## Arabidopsis thaliana TRS130 – Trafficking protein particle complex II-specific subunit 130 homolog

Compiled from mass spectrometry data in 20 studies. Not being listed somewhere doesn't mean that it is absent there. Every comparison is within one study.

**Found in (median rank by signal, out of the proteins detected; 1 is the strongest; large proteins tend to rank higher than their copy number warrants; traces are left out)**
  embryo; #280 of 1900 (1 study)
  seedling; #2000 of 4900 (5 studies, 1200 to 3400)
  leaf epidermis (Arabidopsis thaliana with Fusarium graminearum); #1900 of 3600 (1 study)
  root; #2600 of 6600 (5 studies, 1400 to 2700)
  leaf epidermis; #2000 of 3700 (1 study)
  whole plant; #3100 of 6500 (3 studies, 2600 to 6900)
  cultured cells; #3000 of 5100 (2 studies, 2100 to 3900)
  cell suspension culture; #3100 of 4800 (1 study)
  seed; #4000 of 7800 (1 study)

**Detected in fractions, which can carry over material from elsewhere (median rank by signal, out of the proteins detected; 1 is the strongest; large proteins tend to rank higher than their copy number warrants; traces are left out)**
  seed, polysomes; #1100 of 6400 (1 study)
  seed, monosomes; #1800 of 5900 (1 study)

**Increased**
  Arabidopsis thaliana Col-0 plants | nitrogen starvation vs control with nitrogen | 1.6× (n=4)

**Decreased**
  seeds of Arabidopsis thaliana accession Cvi-0 vs seeds of Arabidopsis thaliana accession Col-0 | Cvi-0 vs Col-0, imbibed seeds, monosomal fraction | 3.4× (n=3)
  seeds of Arabidopsis thaliana accession Cvi-0 vs seeds of Arabidopsis thaliana accession Col-0 | Cvi-0 vs Col-0, imbibed seeds, polysomal fraction | 3.2× (n=3)
  Arabidopsis thaliana Col-0 plants | carbon starvation vs control with carbon | 1.7× (n=4)